Title: Oryza sativa P0451H06.101 – Polyadenylate-binding protein

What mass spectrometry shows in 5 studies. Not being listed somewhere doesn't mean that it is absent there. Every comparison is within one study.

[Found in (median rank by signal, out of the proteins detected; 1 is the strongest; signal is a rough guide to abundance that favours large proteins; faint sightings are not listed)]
seedling — rank 710 of 4200 (1 study)
leaf — rank 1200 of 7800 (3 studies, 1000 to 1300)
cultured cells — rank 750 of 1900 (1 study)
seed — rank 1500 of 6000 (1 study)